# Mus musculus Zbtb10 Zinc finger and BTB domain containing 10 [E9Q8X5]

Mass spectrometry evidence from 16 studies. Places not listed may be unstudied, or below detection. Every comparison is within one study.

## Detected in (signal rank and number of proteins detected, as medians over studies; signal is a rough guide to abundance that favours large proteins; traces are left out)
- mini-oocytes	rank 2000 of 6000 (1 study)
- ML-1 cells	rank 2900 of 7100 (1 study)
- embryonic stem cells	rank 3000 of 5900 (4 studies, 2800 to 3600)
- neural progenitor cells	rank 4300 of 6300 (1 study)
- glomeruli	rank 5500 of 9700 (1 study)

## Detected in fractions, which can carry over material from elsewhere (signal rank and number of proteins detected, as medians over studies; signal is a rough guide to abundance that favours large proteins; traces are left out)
- embryonic stem cells, chromatin	rank 620 of 5700 (2 studies, 600 to 650)
- brain microvessels, microvascular fragments	rank 840 of 9100 (1 study)

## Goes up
- rapamycin vs no rapamycin, both with anti-IgM + anti-CD40 + IL-4 — primary B cells from mouse lymph nodes, activated in culture — 15× (n=3)
- activated vs naive — primary B cells from mouse lymph nodes — quantified only in Activated control (n=3)
- 4F mini-oocytes (day 21) vs in vivo fully grown oocytes — oocyte-like cells (mini-oocytes) induced in culture from mouse embryonic stem cells vs fully grown oocytes collected from ovaries of mice — 3.9× (n=3)
- 8F mini-oocytes (day 21) vs in vivo fully grown oocytes — oocyte-like cells (mini-oocytes) induced in culture from mouse embryonic stem cells vs fully grown oocytes collected from ovaries of mice — 3.6× (n=3)

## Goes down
- NMDA-induced chemical LTD vs untreated — primary cortical neurons cultured from E16.5 C57BL/6 mouse embryos — 2× (n=4)
- 24 h of epiblast-like cell induction vs untreated — mouse embryonic stem cells (E14TG2a) differentiated towards epiblast-like cells — 4.4× (n=4)
- 48 h of epiblast-like cell induction vs untreated — mouse embryonic stem cells (E14TG2a) differentiated towards epiblast-like cells — 3.3× (n=4)
- 72 h of epiblast-like cell induction vs untreated — mouse embryonic stem cells (E14TG2a) differentiated towards epiblast-like cells — 3.9× (n=4)
- postnatal day 15 vs day 10 — oocytes isolated from mouse ovaries — quantified only in P10 (n=6)

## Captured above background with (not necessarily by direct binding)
- Mta3-FLAG pull-down vs untagged control pull-down — anti-FLAG pull-downs from nuclear extracts of mouse E14 embryonic stem cells — 2.2× (n=3, technical repeats)
- Mta3-FLAG pull-down vs untagged control pull-down, both after Mbd3 deletion — anti-FLAG pull-downs from nuclear extracts of mouse E14 embryonic stem cells — quantified only in Mta3 bait Mbd3 deleted (n=3, technical repeats)
- BirA*-LSD1 pull-down vs BirA*-NLS, before retinoic acid — streptavidin pull-downs from mouse embryonic stem cells stably expressing BirA* fusion proteins — 4.9× (n=4)
- BirA*-LSD1 pull-down vs BirA*-NLS, retinoic acid for 24 h — streptavidin pull-downs from mouse embryonic stem cells stably expressing BirA* fusion proteins — 4.4× (n=4)
- BirA*-LSD1 pull-down vs BirA*-NLS, retinoic acid for 66 h — streptavidin pull-downs from mouse embryonic stem cells stably expressing BirA* fusion proteins — 3.3× (n=4)

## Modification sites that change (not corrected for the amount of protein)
- S203 phosphorylation (E9Q8X5): 72 h of epiblast-like cell induction vs untreated — mouse embryonic stem cells (E14TG2a) differentiated towards epiblast-like cells — 4.5× lower (n=4)
- S537 phosphorylation (UID25701): 1 Gy X-rays vs unirradiated, 0.5 h after irradiation — mouse IB10 embryonic stem cells — 1.7× lower (n=6)
- S537 phosphorylation (UID25701): 1 Gy X-rays vs unirradiated, 4 h after irradiation — mouse IB10 embryonic stem cells — 1.7× lower (n=6)